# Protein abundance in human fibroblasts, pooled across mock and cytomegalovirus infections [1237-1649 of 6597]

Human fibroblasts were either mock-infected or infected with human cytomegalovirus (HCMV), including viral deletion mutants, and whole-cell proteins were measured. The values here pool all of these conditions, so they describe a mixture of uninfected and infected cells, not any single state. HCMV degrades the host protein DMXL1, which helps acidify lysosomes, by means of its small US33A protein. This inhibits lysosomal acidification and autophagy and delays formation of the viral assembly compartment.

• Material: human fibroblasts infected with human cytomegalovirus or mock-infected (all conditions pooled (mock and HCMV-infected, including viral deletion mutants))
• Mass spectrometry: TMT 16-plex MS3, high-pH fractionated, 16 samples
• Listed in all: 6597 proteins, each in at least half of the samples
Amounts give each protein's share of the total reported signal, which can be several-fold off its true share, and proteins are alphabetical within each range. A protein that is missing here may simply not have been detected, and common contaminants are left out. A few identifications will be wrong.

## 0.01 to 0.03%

| symbol | description | organism |
| --- | --- | --- |
| ABCD3 | ATP-binding cassette sub-family D member 3 | Homo sapiens |
| ACAA2 | 3-ketoacyl-CoA thiolase, mitochondrial | Homo sapiens |
| ACAD9 | Complex I assembly factor ACAD9, mitochondrial | Homo sapiens |
| ACADM | Medium-chain specific acyl-CoA dehydrogenase, mitochondrial | Homo sapiens |
| ACAP2 | Arf-GAP with coiled-coil, ANK repeat and PH domain-containing protein 2 | Homo sapiens |
| ACBD3 | Golgi resident protein GCP60 | Homo sapiens |
| ACSL1 | Long-chain-fatty-acid--CoA ligase 1 | Homo sapiens |
| ACTR1A | Alpha-centractin | Homo sapiens |
| ADH1B | All-trans-retinol dehydrogenase [NAD(+)] ADH1B | Homo sapiens |
| AFG3L2 | Mitochondrial inner membrane m-AAA protease component AFG3L2 | Homo sapiens |
| AGK | Acylglycerol kinase, mitochondrial | Homo sapiens |
| AIMP2 | Aminoacyl tRNA synthase complex-interacting multifunctional protein 2 | Homo sapiens |
| AK1 | Adenylate kinase isoenzyme 1 | Homo sapiens |
| ALDH4A1 | Delta-1-pyrroline-5-carboxylate dehydrogenase, mitochondrial | Homo sapiens |
| ALDOC | Fructose-bisphosphate aldolase C | Homo sapiens |
| ANKFY1 | Rabankyrin-5 | Homo sapiens |
| ANXA7 | Annexin A7 | Homo sapiens |
| AP3M1 | AP-3 complex subunit mu-1 | Homo sapiens |
| APMAP | Adipocyte plasma membrane-associated protein | Homo sapiens |
| APRT | Adenine phosphoribosyltransferase | Homo sapiens |
| ARFIP1 | Arfaptin-1 | Homo sapiens |
| ARHGAP17 | Rho GTPase-activating protein 17 | Homo sapiens |
| ARHGEF7 | Rho guanine nucleotide exchange factor 7 | Homo sapiens |
| ARL8B | ADP-ribosylation factor-like protein 8B | Homo sapiens |
| ARMT1 | Damage-control phosphatase ARMT1 | Homo sapiens |
| ARPC5 | Actin-related protein 2/3 complex subunit 5 | Homo sapiens |
| ATG7 | Ubiquitin-like modifier-activating enzyme ATG7 | Homo sapiens |
| ATP2A3 | Sarcoplasmic/endoplasmic reticulum calcium ATPase 3 | Homo sapiens |
| ATP2B4 | Plasma membrane calcium-transporting ATPase 4 | Homo sapiens |
| ATP5MG | ATP synthase F(0) complex subunit g, mitochondrial | Homo sapiens |
| ATP5PF | ATP synthase peripheral stalk subunit F6, mitochondrial | Homo sapiens |
| ATP6V1D | V-type proton ATPase subunit D | Homo sapiens |
| ATXN10 | Ataxin-10 | Homo sapiens |
| BAG2 | BAG family molecular chaperone regulator 2 | Homo sapiens |
| BIN1 | Myc box-dependent-interacting protein 1 | Homo sapiens |
| BLVRA | Biliverdin reductase A | Homo sapiens |
| BMS1 | Ribosome biogenesis protein BMS1 homolog | Homo sapiens |
| BOD1L1 | Biorientation of chromosomes in cell division protein 1-like 1 | Homo sapiens |
| BPNT1 | 3'(2'),5'-bisphosphate nucleotidase 1 | Homo sapiens |
| BRIX1 | Ribosome biogenesis protein BRX1 homolog | Homo sapiens |
| BTAF1 | TATA-binding protein-associated factor 172 | Homo sapiens |
| BTF3L4 | Transcription factor BTF3 homolog 4 | Homo sapiens |
| BUB3 | Mitotic checkpoint protein BUB3 | Homo sapiens |
| BZW2 | eIF5-mimic protein 1 | Homo sapiens |
| CAMK2D | Calcium/calmodulin-dependent protein kinase type II subunit delta | Homo sapiens |
| CAMK2G | Calcium/calmodulin-dependent protein kinase type II subunit gamma | Homo sapiens |
| CBX1 | Chromobox protein homolog 1 | Homo sapiens |
| CBX3 | Chromobox protein homolog 3 | Homo sapiens |
| CCDC22 | Coiled-coil domain-containing protein 22 | Homo sapiens |
| CCDC93 | Coiled-coil domain-containing protein 93 | Homo sapiens |
| CD109 | CD109 antigen | Homo sapiens |
| CDC27 | Cell division cycle protein 27 homolog | Homo sapiens |
| CDC42BPB | Serine/threonine-protein kinase MRCK beta | Homo sapiens |
| CDK11B | Cyclin-dependent kinase 11B | Homo sapiens |
| CELF1 | CUGBP Elav-like family member 1 | Homo sapiens |
| CHCHD3 | MICOS complex subunit MIC19 | Homo sapiens |
| CHD3 | Chromodomain-helicase-DNA-binding protein 3 | Homo sapiens |
| CHMP4B | Charged multivesicular body protein 4b | Homo sapiens |
| CLIP2 | CAP-Gly domain-containing linker protein 2 | Homo sapiens |
| CLPX | ATP-dependent clpX-like chaperone, mitochondrial | Homo sapiens |
| COG1 | Conserved oligomeric Golgi complex subunit 1 | Homo sapiens |
| COG2 | Conserved oligomeric Golgi complex subunit 2 | Homo sapiens |
| COG7 | Conserved oligomeric Golgi complex subunit 7 | Homo sapiens |
| COPG2 | Coatomer subunit gamma-2 | Homo sapiens |
| CPPED1 | Serine/threonine-protein phosphatase CPPED1 | Homo sapiens |
| CPSF2 | Cleavage and polyadenylation specificity factor subunit 2 | Homo sapiens |
| CPSF6 | Cleavage and polyadenylation specificity factor subunit 6 | Homo sapiens |
| CRABP2 | Cellular retinoic acid-binding protein 2 | Homo sapiens |
| CRK | Adapter molecule crk | Homo sapiens |
| CRKL | Crk-like protein | Homo sapiens |
| CRYZ | Quinone oxidoreductase | Homo sapiens |
| CSK | Tyrosine-protein kinase CSK | Homo sapiens |
| CSNK2A2 | Casein kinase II subunit alpha' | Homo sapiens |
| CSNK2B | Casein kinase II subunit beta | Homo sapiens |
| CTH | Cystathionine gamma-lyase | Homo sapiens |
| CTNNB1 | Catenin beta-1 | Homo sapiens |
| CUL2 | Cullin-2 | Homo sapiens |
| CUTA | Protein CutA | Homo sapiens |
| CUX1 | Homeobox protein cut-like 1 | Homo sapiens |
| CYB5R2 | NADH-cytochrome b5 reductase 2 | Homo sapiens |
| CYFIP1 | Cytoplasmic FMR1-interacting protein 1 | Homo sapiens |
| CYFIP2 | Cytoplasmic FMR1-interacting protein 2 | Homo sapiens |
| DAB2 | Disabled homolog 2 | Homo sapiens |
| DAP3 | Small ribosomal subunit protein mS29 | Homo sapiens |
| DAZAP1 | DAZ-associated protein 1 | Homo sapiens |
| DBNL | Drebrin-like protein | Homo sapiens |
| DCTN3 | Dynactin subunit 3 | Homo sapiens |
| DCTN4 | Dynactin subunit 4 | Homo sapiens |
| DDAH1 | N(G),N(G)-dimethylarginine dimethylaminohydrolase 1 | Homo sapiens |
| DDT | D-dopachrome decarboxylase | Homo sapiens |
| DDX27 | Probable ATP-dependent RNA helicase DDX27 | Homo sapiens |
| DEK | Protein DEK | Homo sapiens |
| DENR | Density-regulated protein | Homo sapiens |
| DHX29 | ATP-dependent RNA helicase DHX29 | Homo sapiens |
| DIAPH2 | Protein diaphanous homolog 2 | Homo sapiens |
| DIDO1 | Death-inducer obliterator 1 | Homo sapiens |
| DKC1 | H/ACA ribonucleoprotein complex subunit DKC1 | Homo sapiens |
| DNAJB4 | DnaJ homolog subfamily B member 4 | Homo sapiens |
| DNAJC10 | DnaJ homolog subfamily C member 10 | Homo sapiens |
| DNAJC2 | DnaJ homolog subfamily C member 2 | Homo sapiens |
| DNM3 | Dynamin-3 | Homo sapiens |
| DOCK5 | Dedicator of cytokinesis protein 5 | Homo sapiens |
| DOCK9 | Dedicator of cytokinesis protein 9 | Homo sapiens |
| DPP9 | Dipeptidyl peptidase 9 | Homo sapiens |
| DRG2 | Developmentally-regulated GTP-binding protein 2 | Homo sapiens |
| DTYMK | Thymidylate kinase | Homo sapiens |
| DUSP3 | Dual specificity protein phosphatase 3 | Homo sapiens |
| DYNLRB1 | Dynein light chain roadblock-type 1 | Homo sapiens |
| ECH1 | Delta(3,5)-Delta(2,4)-dienoyl-CoA isomerase, mitochondrial | Homo sapiens |
| EDC3 | Enhancer of mRNA-decapping protein 3 | Homo sapiens |
| EFL1 | Elongation factor-like GTPase 1 | Homo sapiens |
| EIF1AX | Eukaryotic translation initiation factor 1A, X-chromosomal | Homo sapiens |
| EIF2B3 | Translation initiation factor eIF2B subunit gamma | Homo sapiens |
| EIF3K | Eukaryotic translation initiation factor 3 subunit K | Homo sapiens |
| EIF4H | Eukaryotic translation initiation factor 4H | Homo sapiens |
| ELAC2 | Zinc phosphodiesterase ELAC protein 2 | Homo sapiens |
| ELOB | Elongin-B | Homo sapiens |
| ENAH | Protein enabled homolog | Homo sapiens |
| EPHX1 | Epoxide hydrolase 1 | Homo sapiens |
| EPPK1 | Epiplakin | Homo sapiens |
| ERH | Enhancer of rudimentary homolog | Homo sapiens |
| ERLIN1 | Erlin-1 | Homo sapiens |
| ESF1 | ESF1 homolog | Homo sapiens |
| EWSR1 | RNA-binding protein EWS | Homo sapiens |
| EXOC1 | Exocyst complex component 1 | Homo sapiens |
| EXOC2 | Exocyst complex component 2 | Homo sapiens |
| EXOC3 | Exocyst complex component 3 | Homo sapiens |
| EXOSC10 | Exosome complex component 10 | Homo sapiens |
| FAF1 | FAS-associated factor 1 | Homo sapiens |
| FARSA | Phenylalanine--tRNA ligase alpha subunit | Homo sapiens |
| FDPS | Farnesyl pyrophosphate synthase | Homo sapiens |
| FECH | Ferrochelatase, mitochondrial | Homo sapiens |
| FHOD1 | FH1/FH2 domain-containing protein 1 | Homo sapiens |
| FIP1L1 | Pre-mRNA 3'-end-processing factor FIP1 | Homo sapiens |
| FKBP15 | FK506-binding protein 15 | Homo sapiens |
| FKBP2 | Peptidyl-prolyl cis-trans isomerase FKBP2 | Homo sapiens |
| FKBP3 | Peptidyl-prolyl cis-trans isomerase FKBP3 | Homo sapiens |
| FKBP8 | Peptidyl-prolyl cis-trans isomerase FKBP8 | Homo sapiens |
| FKBP9 | Peptidyl-prolyl cis-trans isomerase FKBP9 | Homo sapiens |
| FNDC3A | Fibronectin type-III domain-containing protein 3A | Homo sapiens |
| FRYL | Protein furry homolog-like | Homo sapiens |
| FTO | Alpha-ketoglutarate-dependent dioxygenase FTO | Homo sapiens |
| FUBP3 | Far upstream element-binding protein 3 | Homo sapiens |
| FXR2 | RNA-binding protein FXR2 | Homo sapiens |
| FYCO1 | FYVE and coiled-coil domain-containing protein 1 | Homo sapiens |
| G3BP2 | Ras GTPase-activating protein-binding protein 2 | Homo sapiens |
| GALNT2 | Polypeptide N-acetylgalactosaminyltransferase 2 | Homo sapiens |
| GAPVD1 | GTPase-activating protein and VPS9 domain-containing protein 1 | Homo sapiens |
| GBA1 | Lysosomal acid glucosylceramidase | Homo sapiens |
| GCLM | Glutamate--cysteine ligase regulatory subunit | Homo sapiens |
| GIGYF2 | GRB10-interacting GYF protein 2 | Homo sapiens |
| GMPR2 | GMP reductase 2 | Homo sapiens |
| GNAI2 | Guanine nucleotide-binding protein G(i) subunit alpha-2 | Homo sapiens |
| GNAS | Guanine nucleotide-binding protein G(s) subunit alpha isoforms XLas | Homo sapiens |
| GNPDA1 | Glucosamine-6-phosphate deaminase 1 | Homo sapiens |
| GNS | N-acetylglucosamine-6-sulfatase | Homo sapiens |
| GOLGA5 | Golgin subfamily A member 5 | Homo sapiens |
| GPHN | Gephyrin | Homo sapiens |
| GRIPAP1 | GRIP1-associated protein 1 | Homo sapiens |
| GRSF1 | G-rich sequence factor 1 | Homo sapiens |
| GSTK1 | Glutathione S-transferase kappa 1 | Homo sapiens |
| GSTM2 | Glutathione S-transferase Mu 2 | Homo sapiens |
| GTPBP4 | GTP-binding protein 4 | Homo sapiens |
| H1-0 | Histone H1.0 | Homo sapiens |
| HADH | Hydroxyacyl-coenzyme A dehydrogenase, mitochondrial | Homo sapiens |
| HAT1 | Histone acetyltransferase type B catalytic subunit | Homo sapiens |
| HDGFL2 | Hepatoma-derived growth factor-related protein 2 | Homo sapiens |
| HEBP1 | Heme-binding protein 1 | Homo sapiens |
| HECTD1 | E3 ubiquitin-protein ligase HECTD1 | Homo sapiens |
| HELI | DNA replication helicase | Human cytomegalovirus |
| HGS | Hepatocyte growth factor-regulated tyrosine kinase substrate | Homo sapiens |
| HIBADH | 3-hydroxyisobutyrate dehydrogenase, mitochondrial | Homo sapiens |
| HINT1 | Adenosine 5'-monophosphoramidase HINT1 | Homo sapiens |
| HIP1 | Huntingtin-interacting protein 1 | Homo sapiens |
| HMGB3 | High mobility group protein B3 | Homo sapiens |
| HMOX1 | Heme oxygenase 1 | Homo sapiens |
| HNRNPA0 | Heterogeneous nuclear ribonucleoprotein A0 | Homo sapiens |
| HNRNPH3 | Heterogeneous nuclear ribonucleoprotein H3 | Homo sapiens |
| HNRNPLL | Heterogeneous nuclear ribonucleoprotein L-like | Homo sapiens |
| HPRT1 | Hypoxanthine-guanine phosphoribosyltransferase | Homo sapiens |
| HSDL2 | Hydroxysteroid dehydrogenase-like protein 2 | Homo sapiens |
| HTATIP2 | Protein HTATIP2 | Homo sapiens |
| ICAM1 | Intercellular adhesion molecule 1 | Homo sapiens |
| IDH3B | Isocitrate dehydrogenase [NAD] subunit beta, mitochondrial | Homo sapiens |
| IDI1 | Isopentenyl-diphosphate Delta-isomerase 1 | Homo sapiens |
| IGBP1 | Immunoglobulin-binding protein 1 | Homo sapiens |
| ILVBL | 2-hydroxyacyl-CoA lyase 2 | Homo sapiens |
| IPO4 | Importin-4 | Homo sapiens |
| IST1 | IST1 homolog | Homo sapiens |
| ITSN1 | Intersectin-1 | Homo sapiens |
| JPT2 | Jupiter microtubule associated homolog 2 | Homo sapiens |
| KANK2 | KN motif and ankyrin repeat domain-containing protein 2 | Homo sapiens |
| KIF13B | Kinesin-like protein KIF13B | Homo sapiens |
| LAMC1 | Laminin subunit gamma-1 | Homo sapiens |
| LAMP1 | Lysosome-associated membrane glycoprotein 1 | Homo sapiens |
| LARP4B | La-related protein 4B | Homo sapiens |
| LARP7 | La-related protein 7 | Homo sapiens |
| LIMS1 | LIM and senescent cell antigen-like-containing domain protein 1 | Homo sapiens |
| LPP | Lipoma-preferred partner | Homo sapiens |
| LSG1 | Large subunit GTPase 1 homolog | Homo sapiens |
| LTN1 | E3 ubiquitin-protein ligase listerin | Homo sapiens |
| LYAR | Cell growth-regulating nucleolar protein | Homo sapiens |
| MAGOHB | Protein mago nashi homolog 2 | Homo sapiens |
| MAN2A1 | Alpha-mannosidase 2 | Homo sapiens |
| MAP1S | Microtubule-associated protein 1S | Homo sapiens |
| MAP2K1 | Dual specificity mitogen-activated protein kinase kinase 1 | Homo sapiens |
| MAPK1 | Mitogen-activated protein kinase 1 | Homo sapiens |
| MCMBP | Mini-chromosome maintenance complex-binding protein | Homo sapiens |
| METAP1 | Methionine aminopeptidase 1 | Homo sapiens |
| MFGE8 | Lactadherin | Homo sapiens |
| MIA2 | Melanoma inhibitory activity protein 2 | Homo sapiens |
| MPI | Mannose-6-phosphate isomerase | Homo sapiens |
| MPRIP | Myosin phosphatase Rho-interacting protein | Homo sapiens |
| MRC2 | C-type mannose receptor 2 | Homo sapiens |
| MRPL39 | Large ribosomal subunit protein mL39 | Homo sapiens |
| MRPL44 | Large ribosomal subunit protein mL44 | Homo sapiens |
| MRTO4 | mRNA turnover protein 4 homolog | Homo sapiens |
| MSH2 | DNA mismatch repair protein Msh2 | Homo sapiens |
| MTPN | Myotrophin | Homo sapiens |
| MYLK | Myosin light chain kinase, smooth muscle | Homo sapiens |
| NAA10 | N-alpha-acetyltransferase 10 | Homo sapiens |
| NAA25 | N-alpha-acetyltransferase 25, NatB auxiliary subunit | Homo sapiens |
| NAA50 | N-alpha-acetyltransferase 50 | Homo sapiens |
| NAGK | N-acetyl-D-glucosamine kinase | Homo sapiens |
| NAXE | NAD(P)H-hydrate epimerase | Homo sapiens |
| NCBP1 | Nuclear cap-binding protein subunit 1 | Homo sapiens |
| NDUFV1 | NADH dehydrogenase [ubiquinone] flavoprotein 1, mitochondrial | Homo sapiens |
| NEDD8 | Ubiquitin-like protein NEDD8 | Homo sapiens |
| NEFM | Neurofilament medium polypeptide | Homo sapiens |
| NF1 | Neurofibromin | Homo sapiens |
| NFKB1 | Nuclear factor NF-kappa-B p105 subunit | Homo sapiens |
| NHLRC2 | NHL repeat-containing protein 2 | Homo sapiens |
| NIFK | MKI67 FHA domain-interacting nucleolar phosphoprotein | Homo sapiens |
| NRBP1 | Nuclear receptor-binding protein | Homo sapiens |
| NSDHL | Sterol-4-alpha-carboxylate 3-dehydrogenase, decarboxylating | Homo sapiens |
| NUDCD1 | NudC domain-containing protein 1 | Homo sapiens |
| NUDT21 | Cleavage and polyadenylation specificity factor subunit 5 | Homo sapiens |
| NUP160 | Nuclear pore complex protein Nup160 | Homo sapiens |
| NUP188 | Nucleoporin NUP188 | Homo sapiens |
| NXF1 | Nuclear RNA export factor 1 | Homo sapiens |
| OS9 | Protein OS-9 | Homo sapiens |
| OXSR1 | Serine/threonine-protein kinase OSR1 | Homo sapiens |
| PALLD | Palladin | Homo sapiens |
| PC | Pyruvate carboxylase, mitochondrial | Homo sapiens |
| PCNP | PEST proteolytic signal-containing nuclear protein | Homo sapiens |
| PDIA5 | Protein disulfide-isomerase A5 | Homo sapiens |
| PDLIM4 | PDZ and LIM domain protein 4 | Homo sapiens |
| PES1 | Pescadillo homolog | Homo sapiens |
| PFDN2 | Prefoldin subunit 2 | Homo sapiens |
| PFDN5 | Prefoldin subunit 5 | Homo sapiens |
| PITPNA | Phosphatidylinositol transfer protein alpha isoform | Homo sapiens |
| PLCB3 | 1-phosphatidylinositol 4,5-bisphosphate phosphodiesterase beta-3 | Homo sapiens |
| PLPBP | Pyridoxal phosphate homeostasis protein | Homo sapiens |
| PMPCA | Mitochondrial-processing peptidase subunit alpha | Homo sapiens |
| POGLUT3 | Protein O-glucosyltransferase 3 | Homo sapiens |
| POLDIP3 | Polymerase delta-interacting protein 3 | Homo sapiens |
| PPP1CB | Serine/threonine-protein phosphatase PP1-beta catalytic subunit | Homo sapiens |
| PPP1R10 | Serine/threonine-protein phosphatase 1 regulatory subunit 10 | Homo sapiens |
| PPP2R1B | Serine/threonine-protein phosphatase 2A 65 kDa regulatory subunit A beta isoform | Homo sapiens |
| PRKAA1 | 5'-AMP-activated protein kinase catalytic subunit alpha-1 | Homo sapiens |
| PRKCA | Protein kinase C alpha type | Homo sapiens |
| PRPF4 | U4/U6 small nuclear ribonucleoprotein Prp4 | Homo sapiens |
| PRPS2 | Ribose-phosphate pyrophosphokinase 2 | Homo sapiens |
| PSIP1 | PC4 and SFRS1-interacting protein | Homo sapiens |
| PSMB6 | Proteasome subunit beta type-6 | Homo sapiens |
| PSPC1 | Paraspeckle component 1 | Homo sapiens |
| PTGS1 | Prostaglandin G/H synthase 1 | Homo sapiens |
| PTK2 | Focal adhesion kinase 1 | Homo sapiens |
| PTMA | Prothymosin alpha | Homo sapiens |
| PTPN11 | Tyrosine-protein phosphatase non-receptor type 11 | Homo sapiens |
| PUM1 | Pumilio homolog 1 | Homo sapiens |
| PYCR2 | Pyrroline-5-carboxylate reductase 2 | Homo sapiens |
| QDPR | Dihydropteridine reductase | Homo sapiens |
| RAB10 | Ras-related protein Rab-10 | Homo sapiens |
| RAB18 | Ras-related protein Rab-18 | Homo sapiens |
| RAB21 | Ras-related protein Rab-21 | Homo sapiens |
| RAB6A | Ras-related protein Rab-6A | Homo sapiens |
| RABEP1 | Rab GTPase-binding effector protein 1 | Homo sapiens |
| RAC1 | Ras-related C3 botulinum toxin substrate 1 | Homo sapiens |
| RAD23B | UV excision repair protein RAD23 homolog B | Homo sapiens |
| RALB | Ras-related protein Ral-B | Homo sapiens |
| RAP1BL | Ras-related protein Rap-1b-like protein | Homo sapiens |
| RB1 | Retinoblastoma-associated protein | Homo sapiens |
| RBM14 | RNA-binding protein 14 | Homo sapiens |
| RBM26 | RNA-binding protein 26 | Homo sapiens |
| RBM3 | RNA-binding protein 3 | Homo sapiens |
| RCC2 | Protein RCC2 | Homo sapiens |
| REEP5 | Receptor expression-enhancing protein 5 | Homo sapiens |
| RFC4 | Replication factor C subunit 4 | Homo sapiens |
| RIPK1 | Receptor-interacting serine/threonine-protein kinase 1 | Homo sapiens |
| RNF20 | E3 ubiquitin-protein ligase BRE1A | Homo sapiens |
| RNMT | mRNA cap guanine-N(7) methyltransferase | Homo sapiens |
| RPL36 | Large ribosomal subunit protein eL36 | Homo sapiens |
| RPL36AL | Ribosomal protein eL42-like | Homo sapiens |
| RPLP1 | Large ribosomal subunit protein P1 | Homo sapiens |
| RPRD2 | Regulation of nuclear pre-mRNA domain-containing protein 2 | Homo sapiens |
| RPS27 | Small ribosomal subunit protein eS27 | Homo sapiens |
| RPS28 | Small ribosomal subunit protein eS28 | Homo sapiens |
| RRM1 | Ribonucleoside-diphosphate reductase large subunit | Homo sapiens |
| RRS1 | Ribosome biogenesis regulatory protein homolog | Homo sapiens |
| RSF1 | Remodeling and spacing factor 1 | Homo sapiens |
| RTCA | RNA 3'-terminal phosphate cyclase | Homo sapiens |
| S100A13 | Protein S100-A13 | Homo sapiens |
| SCYL2 | SCY1-like protein 2 | Homo sapiens |
| SDHA | Succinate dehydrogenase [ubiquinone] flavoprotein subunit, mitochondrial | Homo sapiens |
| SDHB | Succinate dehydrogenase [ubiquinone] iron-sulfur subunit, mitochondrial | Homo sapiens |
| SEC22B | Vesicle-trafficking protein SEC22b | Homo sapiens |
| SEL1L | Protein sel-1 homolog 1 | Homo sapiens |
| SEPTIN8 | Septin-8 | Homo sapiens |
| SERPINB8 | Serpin B8 | Homo sapiens |
| SF1 | Splicing factor 1 | Homo sapiens |
| SFN | 14-3-3 protein sigma | Homo sapiens |
| SGPL1 | Sphingosine-1-phosphate lyase 1 | Homo sapiens |
| SH3BGRL | Adapter SH3BGRL | Homo sapiens |
| SH3GL1 | Endophilin-A2 | Homo sapiens |
| SH3GLB1 | Endophilin-B1 | Homo sapiens |
| SH3KBP1 | SH3 domain-containing kinase-binding protein 1 | Homo sapiens |
| SKIC3 | Superkiller complex protein 3 | Homo sapiens |
| SLC25A12 | Electrogenic aspartate/glutamate antiporter SLC25A12, mitochondrial | Homo sapiens |
| SMARCA1 | SWI/SNF-related matrix-associated actin-dependent regulator of chromatin subfamily A member 1 | Homo sapiens |
| SNRPA1 | U2 small nuclear ribonucleoprotein A' | Homo sapiens |
| SNRPB | Small nuclear ribonucleoprotein-associated proteins B and B' | Homo sapiens |
| SNW1 | SNW domain-containing protein 1 | Homo sapiens |
| SNX12 | Sorting nexin-12 | Homo sapiens |
| SNX3 | Sorting nexin-3 | Homo sapiens |
| SNX5 | Sorting nexin-5 | Homo sapiens |
| SORD | Sorbitol dehydrogenase | Homo sapiens |
| SPATS2L | SPATS2-like protein | Homo sapiens |
| SPCS2 | Signal peptidase complex subunit 2 | Homo sapiens |
| SPECC1L | Cytospin-A | Homo sapiens |
| SPR | Sepiapterin reductase | Homo sapiens |
| SQLE | Squalene monooxygenase | Homo sapiens |
| SRI | Sorcin | Homo sapiens |
| SRM | Spermidine synthase | Homo sapiens |
| SRP9 | Signal recognition particle 9 kDa protein | Homo sapiens |
| SRSF3 | Serine/arginine-rich splicing factor 3 | Homo sapiens |
| SRSF7 | Serine/arginine-rich splicing factor 7 | Homo sapiens |
| STAM | Signal transducing adapter molecule 1 | Homo sapiens |
| STAT3 | Signal transducer and activator of transcription 3 | Homo sapiens |
| STK24 | Serine/threonine-protein kinase 24 | Homo sapiens |
| STRN3 | Striatin-3 | Homo sapiens |
| STUB1 | E3 ubiquitin-protein ligase CHIP | Homo sapiens |
| SUCLA2 | Succinate--CoA ligase [ADP-forming] subunit beta, mitochondrial | Homo sapiens |
| SYAP1 | Synapse-associated protein 1 | Homo sapiens |
| SYMPK | Symplekin | Homo sapiens |
| TBC1D15 | TBC1 domain family member 15 | Homo sapiens |
| TBCB | Tubulin-folding cofactor B | Homo sapiens |
| TBL3 | Transducin beta-like protein 3 | Homo sapiens |
| TGM2 | Protein-glutamine gamma-glutamyltransferase 2 | Homo sapiens |
| TIGAR | Fructose-2,6-bisphosphatase TIGAR | Homo sapiens |
| TIMM50 | Mitochondrial import inner membrane translocase subunit TIM50 | Homo sapiens |
| TJP1 | Tight junction protein 1 | Homo sapiens |
| TM9SF3 | Transmembrane 9 superfamily member 3 | Homo sapiens |
| TMEM214 | Transmembrane protein 214 | Homo sapiens |
| TMEM43 | Transmembrane protein 43 | Homo sapiens |
| TMF1 | TATA element modulatory factor | Homo sapiens |
| TNPO2 | Transportin-2 | Homo sapiens |
| TNRC6B | Trinucleotide repeat-containing gene 6B protein | Homo sapiens |
| TOMM34 | Mitochondrial import receptor subunit TOM34 | Homo sapiens |
| TOMM40 | Mitochondrial import receptor subunit TOM40 homolog | Homo sapiens |
| TRIO | Triple functional domain protein | Homo sapiens |
| TRIOBP | TRIO and F-actin-binding protein | Homo sapiens |
| TRIP12 | E3 ubiquitin-protein ligase TRIP12 | Homo sapiens |
| TRIP6 | Thyroid receptor-interacting protein 6 | Homo sapiens |
| TRMT6 | tRNA (adenine(58)-N(1))-methyltransferase non-catalytic subunit TRM6 | Homo sapiens |
| TRRAP | Transformation/transcription domain-associated protein | Homo sapiens |
| TSG101 | Tumor susceptibility gene 101 protein | Homo sapiens |
| TSN | Translin | Homo sapiens |
| TSR1 | Pre-rRNA-processing protein TSR1 homolog | Homo sapiens |
| TTLL12 | Tubulin--tyrosine ligase-like protein 12 | Homo sapiens |
| TUBA1C | Tubulin alpha-1C chain | Homo sapiens |
| TUBB1 | Tubulin beta-1 chain | Homo sapiens |
| TUBB2A | Tubulin beta-2A chain | Homo sapiens |
| U2AF1L5 | Splicing factor U2AF 35 kDa subunit-like protein | Homo sapiens |
| U2SURP | U2 snRNP-associated SURP motif-containing protein | Homo sapiens |
| UAP1 | UDP-N-acetylhexosamine pyrophosphorylase | Homo sapiens |
| UAP1L1 | UDP-N-acetylhexosamine pyrophosphorylase-like protein 1 | Homo sapiens |
| UBA3 | NEDD8-activating enzyme E1 catalytic subunit | Homo sapiens |
| UBE4B | Ubiquitin conjugation factor E4 B | Homo sapiens |
| UBTF | Nucleolar transcription factor 1 | Homo sapiens |
| UBXN4 | UBX domain-containing protein 4 | Homo sapiens |
| UCHL5 | Ubiquitin carboxyl-terminal hydrolase isozyme L5 | Homo sapiens |
| UFD1 | Ubiquitin recognition factor in ER-associated degradation protein 1 | Homo sapiens |
| UHRF1 | E3 ubiquitin-protein ligase UHRF1 | Homo sapiens |
| UL135 | Protein UL135 | Human cytomegalovirus |
| UL148 | Membrane protein UL148 | Human cytomegalovirus |
| UL29 | Protein UL29/28 | Human cytomegalovirus |
| UL37 | UL37 immediate early glycoprotein | Human cytomegalovirus |
| UL97 | Serine/threonine protein kinase UL97 | Human cytomegalovirus |
| UPF2 | Regulator of nonsense transcripts 2 | Homo sapiens |
| UQCRB | Cytochrome b-c1 complex subunit 7 | Homo sapiens |
| VAPB | Vesicle-associated membrane protein-associated protein B/C | Homo sapiens |
| VBP1 | Prefoldin subunit 3 | Homo sapiens |
| VCPIP1 | Deubiquitinating protein VCPIP1 | Homo sapiens |
| VPS16 | Vacuolar protein sorting-associated protein 16 homolog | Homo sapiens |
| VPS26A | Vacuolar protein sorting-associated protein 26A | Homo sapiens |
| VPS29 | Vacuolar protein sorting-associated protein 29 | Homo sapiens |
| VPS35L | VPS35 endosomal protein-sorting factor-like | Homo sapiens |
| WASHC4 | WASH complex subunit 4 | Homo sapiens |
| WASL | Actin nucleation-promoting factor WASL | Homo sapiens |
| WBP11 | WW domain-binding protein 11 | Homo sapiens |
| WDR43 | WD repeat-containing protein 43 | Homo sapiens |
| WDR44 | WD repeat-containing protein 44 | Homo sapiens |
| WDR82 | WD repeat-containing protein 82 | Homo sapiens |
| WNT5A | Protein Wnt-5a | Homo sapiens |
| XRN2 | 5'-3' exoribonuclease 2 | Homo sapiens |
| YME1L1 | ATP-dependent zinc metalloprotease YME1L1 | Homo sapiens |
| YTHDF2 | YTH domain-containing family protein 2 | Homo sapiens |
| ZC3H15 | Zinc finger CCCH domain-containing protein 15 | Homo sapiens |
| ZC3HAV1 | Zinc finger CCCH-type antiviral protein 1 | Homo sapiens |
| ZMPSTE24 | CAAX prenyl protease 1 homolog | Homo sapiens |
| ZNF598 | E3 ubiquitin-protein ligase ZNF598 | Homo sapiens |
| ZRANB2 | Zinc finger Ran-binding domain-containing protein 2 | Homo sapiens |